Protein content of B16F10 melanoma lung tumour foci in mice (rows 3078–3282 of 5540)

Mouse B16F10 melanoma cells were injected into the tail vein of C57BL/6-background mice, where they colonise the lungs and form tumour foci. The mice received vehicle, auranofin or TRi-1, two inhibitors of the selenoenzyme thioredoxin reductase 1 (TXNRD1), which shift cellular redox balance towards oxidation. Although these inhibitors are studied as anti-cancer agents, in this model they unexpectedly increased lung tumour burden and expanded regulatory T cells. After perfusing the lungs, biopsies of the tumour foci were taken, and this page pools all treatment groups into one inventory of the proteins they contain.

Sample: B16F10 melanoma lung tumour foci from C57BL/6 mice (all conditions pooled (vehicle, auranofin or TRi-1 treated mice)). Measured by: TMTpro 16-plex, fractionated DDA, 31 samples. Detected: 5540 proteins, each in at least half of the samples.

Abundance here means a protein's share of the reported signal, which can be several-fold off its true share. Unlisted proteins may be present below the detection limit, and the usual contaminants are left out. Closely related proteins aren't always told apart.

Gene	Accession	Protein	Amount (ppm)
Ssbp1	Q9CYR0	Single-stranded DNA-binding protein, mitochondrial	30
Glyr1	Q922P9	Cytokine-like nuclear factor N-PAC	30
Pin1	Q9QUR7	Peptidyl-prolyl cis-trans isomerase NIMA-interacting 1	30
Pdlim7	Q3TJD7	PDZ and LIM domain protein 7	30
Mrps30	Q9D0G0	Large ribosomal subunit protein mL65	30
Shroom3	Q9QXN0	Protein Shroom3	30
Slmap	Q3URD3	Sarcolemmal membrane-associated protein	30
Mdp1	Q9D967	Magnesium-dependent phosphatase 1	30
Nae1	Q8VBW6	NEDD8-activating enzyme E1 regulatory subunit	30
Cnpy4	Q8BQ47	Protein canopy homolog 4	30
Txndc17	Q9CQM5	Thioredoxin domain-containing protein 17	30
Shtn1	Q8K2Q9	Shootin-1	30
Hgsnat	Q3UDW8	Heparan-alpha-glucosaminide N-acetyltransferase	30
Syngr2	O55101	Synaptogyrin-2	30
Aldh1a7	O35945	Aldehyde dehydrogenase, cytosolic 1	30
Lmf2	Q8C3X8	Lipase maturation factor 2	30
Stam	P70297	Signal transducing adapter molecule 1	30
Mxra8	Q9DBV4	Matrix remodeling-associated protein 8	30
Bag5	Q8CI32	BAG family molecular chaperone regulator 5	30
Dnajc11	Q5U458	DnaJ homolog subfamily C member 11	30
Sephs1	Q8BH69	Selenide, water dikinase 1	30
Coasy	Q9DBL7	Bifunctional coenzyme A synthase	30
Zswim8	Q3UHH1	Zinc finger SWIM domain-containing protein 8	30
Chkb	O55229	Choline/ethanolamine kinase	30
Tial1	P70318	Nucleolysin TIAR	30
Plcl1	Q3USB7	Inactive phospholipase C-like protein 1	29
Ppic	P30412	Peptidyl-prolyl cis-trans isomerase C	29
Oga	Q9EQQ9	Protein O-GlcNAcase	29
Ank3	G5E8K5	Ankyrin-3	29
Get4	Q9D1H7	Golgi to ER traffic protein 4 homolog	29
Gipc1	Q9Z0G0	PDZ domain-containing protein GIPC1	29
Mpi	Q924M7	Mannose-6-phosphate isomerase	29
Clpb	Q60649	Mitochondrial disaggregase	29
Mrpl12	Q9DB15	Large ribosomal subunit protein bL12m	29
Prkaca	P05132	cAMP-dependent protein kinase catalytic subunit alpha	29
Prpf3	Q922U1	U4/U6 small nuclear ribonucleoprotein Prp3	29
Mia2	Q91ZV0	Melanoma inhibitory activity protein 2	29
Arfgap3	Q9D8S3	ADP-ribosylation factor GTPase-activating protein 3	29
Eif6	O55135	Eukaryotic translation initiation factor 6	29
Psmg3	Q9CZH3	Proteasome assembly chaperone 3	29
Crlf3	Q9Z2L7	Cytokine receptor-like factor 3	29
Fmo5	P97872	Flavin-containing monooxygenase 5	29
Pitpnb	P53811	Phosphatidylinositol transfer protein beta isoform	29
Septin1	P42209	Septin-1	29
Nelfcd	Q922L6	Negative elongation factor D	29
Pgam5	Q8BX10	Serine/threonine-protein phosphatase PGAM5, mitochondrial	29
Yy1/Yy2	Q00899	Transcriptional repressor protein YY1	29
Tbc1d13	Q8R3D1	TBC1 domain family member 13	29
Tsfm	Q9CZR8	Elongation factor Ts, mitochondrial	29
Dlgap4	B1AZP2	Disks large-associated protein 4	29
Commd6	Q3V4B5	COMM domain-containing protein 6	29
Washc3	Q9CR27	WASH complex subunit 3	29
Itpr1	P11881	Inositol 1,4,5-trisphosphate-gated calcium channel ITPR1	29
Ece1	Q4PZA2	Endothelin-converting enzyme 1	29
Vps18	Q8R307	Vacuolar protein sorting-associated protein 18 homolog	29
Commd9	Q8K2Q0	COMM domain-containing protein 9	29
Cyp20a1	Q8BKE6	Cytochrome P450 20A1	29
Ftsj3	Q9DBE9	pre-rRNA 2'-O-ribose RNA methyltransferase FTSJ3	29
C5	P06684	Complement C5	29
Pdcd4	Q61823	Programmed cell death protein 4	29
Tax1bp1	Q3UKC1	Tax1-binding protein 1 homolog	29
Magi1	Q6RHR9	Membrane-associated guanylate kinase, WW and PDZ domain-containing protein 1	29
Mrpl58	Q8R035	Large ribosomal subunit protein mL62	29
Mnat1	P51949	CDK-activating kinase assembly factor MAT1	29
Ttc1	Q91Z38	Tetratricopeptide repeat protein 1	29
Htatsf1	Q8BGC0	17S U2 SnRNP complex component HTATSF1	29
Serhl	Q9EPB5	Serine hydrolase-like protein	29
Mrpl39	Q9JKF7	Large ribosomal subunit protein mL39	29
Enpp4	Q8BTJ4	Bis(5'-adenosyl)-triphosphatase enpp4	29
Cyp51a1	Q8K0C4	Lanosterol 14-alpha demethylase	28
Prkag1	O54950	5'-AMP-activated protein kinase subunit gamma-1	28
Q9D7E4	Q9D7E4	UPF0449 protein C19orf25 homolog	28
Irgq	Q8VIM9	Immunity-related GTPase family Q protein	28
Naaa	Q9D7V9	N-acylethanolamine-hydrolyzing acid amidase	28
Rab9a	Q9R0M6	Ras-related protein Rab-9A	28
Heatr5b	Q8C547	HEAT repeat-containing protein 5B	28
Mien1	Q9CQ86	Migration and invasion enhancer 1	28
Sil1	Q9EPK6	Nucleotide exchange factor SIL1	28
Mindy2	Q6PDI6	Ubiquitin carboxyl-terminal hydrolase MINDY-2	28
Mrpl37	Q921S7	Large ribosomal subunit protein mL37	28
C2cd2l	Q80X80	Phospholipid transfer protein C2CD2L	28
Trappc11	B2RXC1	Trafficking protein particle complex subunit 11	28
Abcc1	O35379	Multidrug resistance-associated protein 1	28
Lsm2	O35900	U6 snRNA-associated Sm-like protein LSm2	28
Mcrip1	Q3UGS4	Mapk-regulated corepressor-interacting protein 1	28
Sin3a	Q60520	Paired amphipathic helix protein Sin3a	28
Armc8	Q9DBR3	Armadillo repeat-containing protein 8	28
Phldb1	Q6PDH0	Pleckstrin homology-like domain family B member 1	28
Ampd3	O08739	AMP deaminase 3	28
Usp39	Q3TIX9	Ubiquitin carboxyl-terminal hydrolase 39	28
Cd14	P10810	Monocyte differentiation antigen CD14	28
Lrrc40	Q9CRC8	Leucine-rich repeat-containing protein 40	28
Msi2	Q920Q6	RNA-binding protein Musashi homolog 2	28
Arhgap15	Q811M1	Rho GTPase-activating protein 15	28
Thnsl2	Q80W22	Threonine synthase-like 2	28
Dap3	Q9ER88	Small ribosomal subunit protein mS29	28
Trappc10	Q3TLI0	Trafficking protein particle complex subunit 10	28
Fut11	Q8BHC9	GDP-fucose protein O-fucosyltransferase 4	28
Rrs1	Q9CYH6	Ribosome biogenesis regulatory protein homolog	28
Cnpy2	Q9QXT0	Protein canopy homolog 2	28
Hgh1	Q8C3I8	Protein HGH1 homolog	28
H2-T23	P06339	H-2 class I histocompatibility antigen, D-37 alpha chain	28
Cpox	P36552	Oxygen-dependent coproporphyrinogen-III oxidase, mitochondrial	28
Zeb2	Q9R0G7	Zinc finger E-box-binding homeobox 2	27
Alg5	Q9DB25	Dolichyl-phosphate beta-glucosyltransferase	27
Pcyt2	Q922E4	Ethanolamine-phosphate cytidylyltransferase	27
Cdc37l1	Q9CZP7	Hsp90 co-chaperone Cdc37-like 1	27
Mcmbp	Q8R3C0	Mini-chromosome maintenance complex-binding protein	27
Thoc1	Q8R3N6	THO complex subunit 1	27
Seh1l	Q8R2U0	Nucleoporin SEH1	27
Cbfb	Q08024	Core-binding factor subunit beta	27
Lrch3	Q8BVU0	DISP complex protein LRCH3	27
Rimoc1	Q8BR90	RAB7A-interacting MON1-CCZ1 complex subunit 1	27
Impdh1	P50096	Inosine-5'-monophosphate dehydrogenase 1	27
Ttn	A2ASS6	Titin	27
Nol10	Q5RJG1	Nucleolar protein 10	27
Stbd1	Q8C7E7	Starch-binding domain-containing protein 1	27
Pglyrp1	O88593	Peptidoglycan recognition protein 1	27
Emc3	Q99KI3	ER membrane protein complex subunit 3	27
Brd4	Q9ESU6	Bromodomain-containing protein 4	27
Necap1	Q9CR95	Adaptin ear-binding coat-associated protein 1	27
Cdk4	P30285	Cyclin-dependent kinase 4	27
Vps33b	P59016	Vacuolar protein sorting-associated protein 33B	27
Arhgef18	Q6P9R4	Rho guanine nucleotide exchange factor 18	27
Crat	P47934	Carnitine O-acetyltransferase	27
Ddx3y	Q62095	ATP-dependent RNA helicase DDX3Y	27
Coa7	Q921H9	Cytochrome c oxidase assembly factor 7	27
Reep4	Q8K072	Receptor expression-enhancing protein 4	27
Zc3h14	Q8BJ05	Zinc finger CCCH domain-containing protein 14	27
Palm	Q9Z0P4	Paralemmin-1	27
Ddx50	Q99MJ9	ATP-dependent RNA helicase DDX50	27
Abhd10	Q6PE15	Palmitoyl-protein thioesterase ABHD10, mitochondrial	27
Borcs6	Q9D6W8	BLOC-1-related complex subunit 6	27
Bag2	Q91YN9	BAG family molecular chaperone regulator 2	27
Cdc23	Q8BGZ4	Cell division cycle protein 23 homolog	27
Strn4	P58404	Striatin-4	27
Kifbp	Q6ZPU9	KIF-binding protein	27
Epcam	Q99JW5	Epithelial cell adhesion molecule	27
Ppp4r2	Q0VGB7	Serine/threonine-protein phosphatase 4 regulatory subunit 2	27
Wdr91	Q7TMQ7	WD repeat-containing protein 91	27
Cit	P49025	Citron Rho-interacting kinase	27
Rusf1	Q91W34	RUS family member 1	27
Aldh1l2	Q8K009	Mitochondrial 10-formyltetrahydrofolate dehydrogenase	27
Plgrkt	Q9D3P8	Plasminogen receptor (KT)	27
C1qa	P98086	Complement C1q subcomponent subunit A	27
Arf2	Q8BSL7	ADP-ribosylation factor 2	27
Map3k4	O08648	Mitogen-activated protein kinase kinase kinase 4	27
Lclat1	Q3UN02	Lysocardiolipin acyltransferase 1	27
Golph3l	Q8R088	Golgi phosphoprotein 3-like	27
Mrpl45	Q9D0Q7	Large ribosomal subunit protein mL45	26
Fkbp7	O54998	Peptidyl-prolyl cis-trans isomerase FKBP7	26
Trex1	Q91XB0	Three-prime repair exonuclease 1	26
Pawr	Q925B0	PRKC apoptosis WT1 regulator protein	26
Oasl2	Q9Z2F2	2'-5'-oligoadenylate synthase-like protein 2	26
Ciao2b	Q9D187	Cytosolic iron-sulfur assembly component 2B	26
Ube2e3	P52483	Ubiquitin-conjugating enzyme E2 E3	26
Qsox2	Q3TMX7	Sulfhydryl oxidase 2	26
Trrap	Q80YV3	Transformation/transcription domain-associated protein	26
Tex2	Q6ZPJ0	Testis-expressed protein 2	26
Ptprj	Q64455	Receptor-type tyrosine-protein phosphatase eta	26
Pold2	O35654	DNA polymerase delta subunit 2	26
Exosc4	Q921I9	Exosome complex component RRP41	26
Dhx36	Q8VHK9	ATP-dependent DNA/RNA helicase DHX36	26
Ubap1	Q8BH48	Ubiquitin-associated protein 1	26
Wdr13	Q91V09	WD repeat-containing protein 13	26
Arpc1a	Q9R0Q6	Actin-related protein 2/3 complex subunit 1A	26
Sec24a	Q3U2P1	Protein transport protein Sec24A	26
Rdh13	Q8CEE7	Retinol dehydrogenase 13	26
Cep170	Q6A065	Centrosomal protein of 170 kDa	26
Cyb5r1	Q9DB73	NADH-cytochrome b5 reductase 1	26
Pithd1	Q8BWR2	PITH domain-containing protein 1	26
Sntb1	Q99L88	Beta-1-syntrophin	26
Casp7	P97864	Caspase-7	26
Nudt16	Q6P3D0	U8 snoRNA-decapping enzyme	26
Ivns1abp	Q920Q8	Influenza virus NS1A-binding protein homolog	26
Abi2	P62484	Abl interactor 2	26
Tiprl	Q8BH58	TIP41-like protein	26
Sec62	Q8BU14	Translocation protein SEC62	26
Ptcd3	Q14C51	Small ribosomal subunit protein mS39	26
Vps33a	Q9D2N9	Vacuolar protein sorting-associated protein 33A	26
Epn2	Q8CHU3	Epsin-2	26
Abr	Q5SSL4	Active breakpoint cluster region-related protein	26
Siglec1	Q62230	Sialoadhesin	26
Usp15	Q8R5H1	Ubiquitin carboxyl-terminal hydrolase 15	26
Sec61g	P60060	Protein transport protein Sec61 subunit gamma	26
Mrps22	Q9CXW2	Small ribosomal subunit protein mS22	26
Tbc1d17	Q8BYH7	TBC1 domain family member 17	26
Cyp2s1	Q9DBX6	Cytochrome P450 2S1	26
Bag1	Q60739	BAG family molecular chaperone regulator 1	26
Ythdf2	Q91YT7	YTH domain-containing family protein 2	26
Trappc12	Q8K2L8	Trafficking protein particle complex subunit 12	26
Gne	Q91WG8	Bifunctional UDP-N-acetylglucosamine 2-epimerase/N-acetylmannosamine kinase	25
C2	P21180	Complement C2	25
Cpd	O89001	Carboxypeptidase D	25
Art3	Q8R2G4	Ecto-ADP-ribosyltransferase 3	25
Ppox	P51175	Protoporphyrinogen oxidase	25
Prkd2	Q8BZ03	Serine/threonine-protein kinase D2	25
Commd10	Q8JZY2	COMM domain-containing protein 10	25
Rabl6	Q5U3K5	Rab-like protein 6	25
Fndc3b	Q6NWW9	Fibronectin type III domain-containing protein 3B	25
Itgb5	O70309	Integrin beta-5	25
Sec11c	Q9D8V7	Signal peptidase complex catalytic subunit SEC11C	25
Lman2l	P59481	VIP36-like protein	25
Ptpn12	P35831	Tyrosine-protein phosphatase non-receptor type 12	25
Slfn9	B1ARD6	Schlafen family member 9	25